## MYO5B – Myosin VB in Bos taurus

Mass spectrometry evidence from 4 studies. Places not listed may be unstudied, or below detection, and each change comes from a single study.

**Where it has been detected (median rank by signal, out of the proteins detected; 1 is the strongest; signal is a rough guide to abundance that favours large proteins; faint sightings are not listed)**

- embryo [#55 of 1700 (1 study)]
- 4-6 cell embryo [#66 of 1600 (1 study)]
- 8-12 cell embryo [#72 of 1600 (1 study)]
- oocytes [#120 of 840 (1 study)]
- blastocyst [#390 of 2000 (1 study)]
- kidney [#1400 of 5200 (1 study)]

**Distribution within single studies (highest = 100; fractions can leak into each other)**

- 4-6 cell embryo 100, 8-12 cell embryo 100, blastocyst 32

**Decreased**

- blastocyst vs 8-12 cell stage — pools of 4 in vivo-developed embryos from Holstein donor cows — 6.4x (n=4)